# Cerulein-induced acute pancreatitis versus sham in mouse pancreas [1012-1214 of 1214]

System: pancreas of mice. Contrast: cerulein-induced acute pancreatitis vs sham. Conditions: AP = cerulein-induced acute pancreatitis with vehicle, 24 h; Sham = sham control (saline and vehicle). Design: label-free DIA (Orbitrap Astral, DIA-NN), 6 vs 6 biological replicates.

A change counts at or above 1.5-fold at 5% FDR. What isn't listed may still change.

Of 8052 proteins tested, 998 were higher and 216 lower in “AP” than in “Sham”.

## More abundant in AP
DENN domain-containing protein 4B (Dennd4b): 1.6×, 5/5 agree, q=0.05; PHD finger protein 11 (Phf11): 1.6×, 6/6 agree, q=0.01; Proteasome activator complex subunit 1 (Psme1): 1.6×, 6/6 agree, q=0.007; Mitogen-activated protein kinase kinase kinase 1 (Map3k1): 1.6×, 6/6 agree, q=0.008; Replication termination factor 2 (Rtf2): 1.6×, 6/6 agree, q=5e-05; Vimentin (Vim): 1.6×, 5/6 agree, q=0.02; Kallikrein 1-related peptidase-like b4 (Klk1b4): 1.6×, 6/6 agree, q=0.03; Core-binding factor subunit beta (Cbfb): 1.6×, 6/6 agree, q=0.0008; Torsin-4A (Tor4a): 1.6×, 6/6 agree, q=0.003; Apoptotic protease-activating factor 1 (Apaf1): 1.6×, 6/6 agree, q=0.0008; E3 ubiquitin-protein ligase TRIM21 (Trim21): 1.6×, 6/6 agree, q=0.0002; Ubiquitin-associated domain-containing protein 2 (Ubac2): 1.6×, 6/6 agree, q=0.03; Phytanoyl-CoA dioxygenase domain-containing protein 1 (Phyhd1): 1.6×, 6/6 agree, q=0.04; MSL complex subunit 3 (Msl3): 1.6×, 3/3 agree, q=0.02; Fatty acid-binding protein, adipocyte (Fabp4): 1.6×, 6/6 agree, q=0.03; Solute carrier organic anion transporter family member 2B1 (Slco2b1): 1.6×, 2/2 agree, q=0.01; GEM-interacting protein (Gmip): 1.6×, 6/6 agree, q=0.0005; Rho-related GTP-binding protein RhoG (Rhog): 1.6×, 6/6 agree, q=0.002; Rho guanine nucleotide exchange factor 38 (Arhgef38): 1.6×, 6/6 agree, q=0.01.
Deoxynucleoside triphosphate triphosphohydrolase SAMHD1 (Samhd1): 1.6×, 6/6 agree, q=0.002; RNA binding protein fox-1 homolog 2 (Rbfox2): 1.6×, 6/6 agree, q=0.0002; Docking protein 2 (Dok2): 1.6×, 6/6 agree, q=0.009; Formylglycine-generating enzyme (Sumf1): 1.6×, 6/6 agree, q=4e-05; Lysine-specific demethylase 9 (Rsbn1): 1.6×, 6/6 agree, q=0.01; Plakophilin-3 (Pkp3): 1.6×, 6/6 agree, q=5e-05; Protein FRG1 (Frg1): 1.6×, 6/6 agree, q=0.0002; Chromatin modification-related protein MEAF6 (Meaf6): 1.6×, 6/6 agree, q=0.005; Solute carrier family 2, facilitated glucose transporter member 3 (Slc2a3): 1.6×, 6/6 agree, q=0.02; Processing of 1, ribonuclease P/MRP family, (S. cerevisiae) (Pop1): 1.6×, 6/6 agree, q=0.0002; Carboxypeptidase N catalytic chain (Cpn1): 1.6×, 6/6 agree, q=0.009; Septin-9 (Septin9): 1.6×, 6/6 agree, q=8e-06; Annexin A11 (Anxa11): 1.6×, 6/6 agree, q=8e-07; DNA replication licensing factor MCM6 (Mcm6): 1.6×, 6/6 agree, q=0.01; CMP-N-acetylneuraminate-beta-galactosamide-alpha-2,3-sialyltransferase 1 (St3gal1): 1.6×, 6/6 agree, q=0.009; DNA replication licensing factor MCM4 (Mcm4): 1.6×, 6/6 agree, q=0.007; Hexokinase HKDC1 (Hkdc1): 1.6×, 6/6 agree, q=0.001; Guanylate-binding protein 7 (Gbp7): 1.6×, 6/6 agree, q=0.03; Man(5)GlcNAc(2)-PP-dolichol translocation protein RFT1 (Rft1): 1.6×, 6/6 agree, q=0.004.
Guanine nucleotide-binding protein G(I)/G(S)/G(O) subunit gamma-2 (Gng2): 1.6×, 6/6 agree, q=0.02; Structural maintenance of chromosomes protein 2 (Smc2): 1.6×, 6/6 agree, q=0.0007; Disabled homolog 2 (Dab2): 1.6×, 6/6 agree, q=0.002; Melanophilin (Mlph): 1.6×, 6/6 agree, q=0.01; E3 ubiquitin-protein ligase DTX3L (Dtx3l): 1.6×, 6/6 agree, q=0.001; DNA replication licensing factor MCM7 (Mcm7): 1.6×, 6/6 agree, q=0.02; Histone H1.1 (H1-1): 1.6×, 6/6 agree, q=0.006; PDZ and LIM domain protein 4 (Pdlim4): 1.6×, 6/6 agree, q=0.009; Cytochrome P450 4B1 (Cyp4b1): 1.6×, 5/6 agree, q=0.02; trypsin (Try10): 1.6×, 6/6 agree, q=0.0001; CYFIP-related Rac1 interactor B (Cyrib): 1.6×, 6/6 agree, q=0.002; Ras-specific guanine nucleotide-releasing factor RalGPS2 (Ralgps2): 1.6×, 6/6 agree, q=0.003; Roundabout homolog 4 (Robo4): 1.6×, 4/4 agree, q=0.04; Peroxisomal 2,4-dienoyl-CoA reductase [(3E)-enoyl-CoA-producing] (Decr2): 1.6×, 6/6 agree, q=6e-05; Leucine-rich repeat-containing protein 25 (Lrrc25): 1.6×, 6/6 agree, q=0.03; Synemin (Synm): 1.6×, 5/5 agree, q=0.02; 7-dehydrocholesterol reductase (Dhcr7): 1.6×, 6/6 agree, q=0.03; Caspase recruitment domain-containing protein 19 (Card19): 1.6×, 6/6 agree, q=0.0003; Peroxisomal acyl-coenzyme A oxidase 3 (Acox3): 1.6×, 6/6 agree, q=0.0002.
DNA replication licensing factor MCM2 (Mcm2): 1.6×, 6/6 agree, q=0.004; Pleckstrin homology domain-containing family A member 2 (Plekha2): 1.6×, 6/6 agree, q=0.0005; Peptidyl-prolyl cis-trans isomerase-like 3 (Ppil3): 1.6×, 6/6 agree, q=3e-05; Fasciculation and elongation protein zeta-2 (Fez2): 1.6×, 6/6 agree, q=0.007; Peroxisomal multifunctional enzyme type 2 (Hsd17b4): 1.6×, 6/6 agree, q=0.0004; Histone-lysine N-methyltransferase 2D (Kmt2d): 1.6×, 6/6 agree, q=0.0007; Zinc finger CCCH-type antiviral protein 1 (Zc3hav1): 1.6×, 6/6 agree, q=5e-06; Disintegrin and metalloproteinase domain-containing protein 17 (Adam17): 1.6×, 6/6 agree, q=0.0006; DNA-directed RNA polymerase III subunit RPC2 (Polr3b): 1.6×, 6/6 agree, q=0.001; Nucleoside diphosphate kinase homolog 7 (Nme7): 1.6×, 6/6 agree, q=0.0009; Ribosome biogenesis protein BRX1 homolog (Brix1): 1.6×, 6/6 agree, q=0.007; Bifunctional 3'-phosphoadenosine 5'-phosphosulfate synthase 2 (Papss2): 1.6×, 6/6 agree, q=0.002; Dynein light chain 1, cytoplasmic (Dynll1): 1.6×, 6/6 agree, q=4e-05; Histone-binding protein RBBP7 (Rbbp7): 1.6×, 6/6 agree, q=5e-06; Anoctamin-1 (Ano1): 1.6×, 6/6 agree, q=0.0002; Methylsterol monooxygenase 1 (Msmo1): 1.6×, 5/6 agree, q=0.01; Dystonin (Dst): 1.6×, 6/6 agree, q=0.0006; Glia-derived nexin (Serpine2): 1.6×, 6/6 agree, q=0.0008; N-lysine methyltransferase KMT5A (Kmt5a): 1.6×, 2/2 agree, q=0.04.
Protein FAM117B (Fam117b): 1.6×, 6/6 agree, q=0.02; AHNAK nucleoprotein (Ahnak): 1.6×, 6/6 agree, q=0.002; Leupaxin (Lpxn): 1.6×, 6/6 agree, q=0.02; Probable helicase senataxin (Setx): 1.6×, 3/3 agree, q=0.04; Prolyl 3-hydroxylase 1 (P3h1): 1.6×, 6/6 agree, q=0.002; Transmembrane protein 168 (Tmem168): 1.6×, 6/6 agree, q=0.003; DNA polymerase alpha subunit B (Pola2): 1.6×, 5/6 agree, q=0.04; Large ribosomal subunit protein eL14 (Rpl14): 1.6×, 6/6 agree, q=0.006; RNA-binding protein FUS (Fus): 1.6×, 6/6 agree, q=5e-05; Rho guanine nucleotide exchange factor 2 (Arhgef2): 1.6×, 6/6 agree, q=7e-05; DNA polymerase delta catalytic subunit (Pold1): 1.6×, 6/6 agree, q=6e-05; Pyrethroid hydrolase Ces2e (Ces2e): 1.6×, 6/6 agree, q=0.001; Methyl-CpG-binding domain protein 1 (Mbd1): 1.6×, 6/6 agree, q=0.0007; CST complex subunit CTC1 (Ctc1): 1.6×, 6/6 agree, q=0.0002; E3 SUMO-protein ligase NSE2 (Nsmce2): 1.6×, 6/6 agree, q=0.001; Peroxiredoxin-like 2C (Prxl2c): 1.6×, 6/6 agree, q=0.002; Growth factor receptor-bound protein 7 (Grb7): 1.6×, 6/6 agree, q=5e-06; Tyrosine-protein phosphatase non-receptor type 2 (Ptpn2): 1.6×, 6/6 agree, q=5e-05; Polyunsaturated fatty acid 5-lipoxygenase (Alox5): 1.6×, 6/6 agree, q=0.008.
N(6)-adenosine-methyltransferase non-catalytic subunit METTL14 (Mettl14): 1.6×, 6/6 agree, q=0.01; Bromodomain adjacent to zinc finger domain protein 2A (Baz2a): 1.6×, 6/6 agree, q=0.0009; Xanthine dehydrogenase/oxidase (Xdh): 1.6×, 6/6 agree, q=0.006; Tyrosine-protein kinase JAK2 (Jak2): 1.6×, 5/5 agree, q=0.007; CD9 antigen (Cd9): 1.6×, 6/6 agree, q=7e-05; E3 ubiquitin-protein ligase CBL (Cbl): 1.6×, 6/6 agree, q=0.001; Prosaposin (Psap): 1.6×, 6/6 agree, q=0.01; TNFAIP3-interacting protein 1 (Tnip1): 1.6×, 6/6 agree, q=0.0003; Probable ATP-dependent RNA helicase DDX28 (Ddx28): 1.6×, 6/6 agree, q=0.007; Optineurin (Optn): 1.6×, 5/6 agree, q=0.01; Embigin (Emb): 1.6×, 6/6 agree, q=0.04; NADH-ubiquinone oxidoreductase chain 5 (Mtnd5): 1.6×, 6/6 agree, q=0.05; Menin (Men1): 1.6×, 6/6 agree, q=0.002; Beta-glucuronidase (Gusb): 1.6×, 6/6 agree, q=0.0003; Sterile alpha motif domain-containing protein 9-like (Samd9l): 1.6×, 6/6 agree, q=0.006; FAT atypical cadherin 1 (Fat1): 1.6×, 6/6 agree, q=0.003; N-acetylgalactosamine-6-sulfatase (Galns): 1.6×, 6/6 agree, q=3e-05; Cap-specific mRNA (nucleoside-2'-O-)-methyltransferase 1 (Cmtr1): 1.6×, 6/6 agree, q=0.0001; Receptor-type tyrosine-protein phosphatase eta (Ptprj): 1.6×, 6/6 agree, q=0.0005.
Dual specificity protein kinase CLK3 (Clk3): 1.6×, 6/6 agree, q=0.0004; Monocarboxylate transporter 7 (Slc16a6): 1.6×, 6/6 agree, q=0.002; Probable RNA polymerase II nuclear localization protein SLC7A6OS (Slc7a6os): 1.6×, 6/6 agree, q=4e-05; Kallikrein 1-related peptidase b5 (Klk1b5): 1.6×, 6/6 agree, q=0.003; Interleukin-6 receptor subunit beta (Il6st): 1.6×, 6/6 agree, q=0.0003; Protein unc-119 homolog B (Unc119b): 1.6×, 6/6 agree, q=3e-05; Di-N-acetylchitobiase (Ctbs): 1.6×, 6/6 agree, q=0.002; Chaperone Ric-8A (Ric8a): 1.6×, 6/6 agree, q=6e-06; ETS-related transcription factor Elf-1 (Elf1): 1.6×, 6/6 agree, q=0.02; Ubiquitin carboxyl-terminal hydrolase 3 (Usp3): 1.6×, 6/6 agree, q=0.007; Serine palmitoyltransferase 2 (Sptlc2): 1.6×, 6/6 agree, q=0.0001; Decreased expression in renal and prostate cancer protein (Derpc): 1.6×, 6/6 agree, q=0.003; E3 ubiquitin-protein ligase TRAF7 (Traf7): 1.6×, 5/5 agree, q=0.006; Paraspeckle component 1 (Pspc1): 1.6×, 6/6 agree, q=0.001; Acyl-coenzyme A thioesterase 8 (Acot8): 1.6×, 6/6 agree, q=0.003; Tubulin--tyrosine ligase (Ttl): 1.6×, 5/5 agree, q=0.003; Forkhead box protein P4 (Foxp4): 1.5×, 6/6 agree, q=0.04; Growth factor receptor-bound protein 2 (Grb2): 1.5×, 6/6 agree, q=0.0005; Mortality factor 4-like protein 1 (Morf4l1): 1.5×, 6/6 agree, q=6e-06.
ADP-ribosyl cyclase/cyclic ADP-ribose hydrolase 2 (Bst1): 1.5×, 5/6 agree, q=0.02; Chymotrypsin-like elastase family member 1 (Cela1): 1.5×, 6/6 agree, q=0.0001; Amyloid-beta precursor protein (App): 1.5×, 6/6 agree, q=4e-05; Anionic trypsin-2 (Prss2): 1.5×, 6/6 agree, q=0.0002; DNA mismatch repair protein Msh2 (Msh2): 1.5×, 6/6 agree, q=0.0005; RNA-binding motif, single-stranded-interacting protein 1 (Rbms1): 1.5×, 6/6 agree, q=0.0002; EF-hand domain-containing protein D2 (Efhd2): 1.5×, 6/6 agree, q=0.0001; Serine incorporator 1 (Serinc1): 1.5×, 6/6 agree, q=0.007; Chromodomain-helicase-DNA-binding protein 1 (Chd1): 1.5×, 6/6 agree, q=0.008; Thromboxane-A synthase (Tbxas1): 1.5×, 5/5 agree, q=0.003; Paladin (Pald1): 1.5×, 6/6 agree, q=0.001; Fibroleukin (Fgl2): 1.5×, 6/6 agree, q=0.0003; Refilin-B (Rflnb): 1.5×, 6/6 agree, q=0.03; 1-acyl-sn-glycerol-3-phosphate acyltransferase beta (Agpat2): 1.5×, 5/6 agree, q=0.02; VCP nuclear cofactor family member 1 (Vcf1): 1.5×, 5/6 agree, q=0.01; Large ribosomal subunit protein uL13 (Rpl13a): 1.5×, 6/6 agree, q=0.005; Phosphomevalonate kinase (Pmvk): 1.5×, 6/6 agree, q=0.01; Nurim (Nrm): 1.5×, 6/6 agree, q=0.0009; Vasodilator-stimulated phosphoprotein (Vasp): 1.5×, 6/6 agree, q=9e-05.
Solute carrier family 12 member 4 (Slc12a4): 1.5×, 6/6 agree, q=6e-05; Filamin-C (Flnc): 1.5×, 5/6 agree, q=0.04; N-glycosylase/DNA lyase (Ogg1): 1.5×, 5/6 agree, q=0.02; ADP-ribosylation factor-like protein 6-interacting protein 1 (Arl6ip1): 1.5×, 6/6 agree, q=0.002; Coxsackievirus and adenovirus receptor homolog (Cxadr): 1.5×, 6/6 agree, q=1e-05; Caspase-7 (Casp7): 1.5×, 6/6 agree, q=0.0001; Lathosterol oxidase (Sc5d): 1.5×, 6/6 agree, q=0.007; Pyroglutamyl-peptidase 1 (Pgpep1): 1.5×, 6/6 agree, q=0.0007; Tyrosine-protein phosphatase non-receptor type 18 (Ptpn18): 1.5×, 6/6 agree, q=0.0001; Ral guanine nucleotide dissociation stimulator-like 3 (Rgl3): 1.5×, 6/6 agree, q=0.0002; Interleukin-1 receptor-associated kinase 4 (Irak4): 1.5×, 6/6 agree, q=5e-05; PCI domain-containing protein 2 (Pcid2): 1.5×, 6/6 agree, q=0.0003; Oxysterol-binding protein-related protein 5 (Osbpl5): 1.5×, 6/6 agree, q=0.002; Tyrosine-protein kinase CSK (Csk): 1.5×, 6/6 agree, q=0.009; Transforming growth factor beta receptor type 3 (Tgfbr3): 1.5×, 4/4 agree, q=0.005; Phospholipase D1 (Pld1): 1.5×, 6/6 agree, q=0.0002; E3 ubiquitin-protein ligase UBR5 (Ubr5): 1.5×, 6/6 agree, q=9e-07; Histone PARylation factor 1 (Hpf1): 1.5×, 6/6 agree, q=0.0009; Lysyl oxidase homolog 1 (Loxl1): 1.5×, 6/6 agree, q=0.02.
Probable U3 small nucleolar RNA-associated protein 11 (Utp11): 1.5×, 6/6 agree, q=0.002; DNA excision repair protein ERCC-1 (Ercc1): 1.5×, 6/6 agree, q=0.02; Serine/threonine-protein kinase Nek6 (Nek6): 1.5×, 6/6 agree, q=0.002; OTU domain-containing protein 5 (Otud5): 1.5×, 4/4 agree, q=0.04; Raftlin (Rftn1): 1.5×, 6/6 agree, q=0.01; Copine-2 (Cpne2): 1.5×, 5/6 agree, q=0.03; Lithostathine-1 (Reg1): 1.5×, 6/6 agree, q=0.0005; Craniofacial development protein 1 (Cfdp1): 1.5×, 6/6 agree, q=0.0004; Ribonuclease H2 subunit C (Rnaseh2c): 1.5×, 6/6 agree, q=0.0005; Pyridine nucleotide-disulfide oxidoreductase domain-containing protein 1 (Pyroxd1): 1.5×, 6/6 agree, q=0.002; RNA binding motif protein, X-linked-like-1 (Rbmxl1): 1.5×, 6/6 agree, q=0.0003; YTH domain-containing protein 1 (Ythdc1): 1.5×, 6/6 agree, q=9e-05; E3 ubiquitin-protein ligase TRIP12 (Trip12): 1.5×, 6/6 agree, q=4e-05; BMS1 homolog, ribosome assembly protein (Yeast) (Bms1): 1.5×, 6/6 agree, q=0.0003; Erlin-2 (Erlin2): 1.5×, 6/6 agree, q=9e-05; Interleukin-1 receptor-associated kinase 3 (Irak3): 1.5×, 6/6 agree, q=0.0002; Protein NDRG1 (Ndrg1): 1.5×, 6/6 agree, q=0.0002; REST corepressor 3 (Rcor3): 1.5×, 4/4 agree, q=0.008; PHD finger protein 23 (Phf23): 1.5×, 5/5 agree, q=0.01.
Acidic leucine-rich nuclear phosphoprotein 32 family member B (Anp32b): 1.5×, 6/6 agree, q=2e-05; Amyloid-beta A4 precursor protein-binding family A member 3 (Apba3): 1.5×, 6/6 agree, q=0.01; Kallikrein-1 (Klk1): 1.5×, 6/6 agree, q=9e-05; Recombining binding protein suppressor of hairless (Rbpj): 1.5×, 6/6 agree, q=0.007; Protein mono-ADP-ribosyltransferase PARP4 (Parp4): 1.5×, 6/6 agree, q=4e-05; Uridine diphosphate glucose pyrophosphatase NUDT22 (Nudt22): 1.5×, 6/6 agree, q=2e-05; Lysosomal protective protein (Ctsa): 1.5×, 6/6 agree, q=4e-05; Microprocessor complex subunit DGCR8 (Dgcr8): 1.5×, 6/6 agree, q=0.002; DDB1- and CUL4-associated factor 13 (Dcaf13): 1.5×, 6/6 agree, q=0.0007; Disks large-associated protein 4 (Dlgap4): 1.5×, 6/6 agree, q=0.0003; FYVE, RhoGEF and PH domain-containing protein 5 (Fgd5): 1.5×, 5/5 agree, q=0.005; RNA-binding protein 12 (Rbm12): 1.5×, 6/6 agree, q=0.0001; Proteasome assembly chaperone 3 (Psmg3): 1.5×, 6/6 agree, q=0.0005.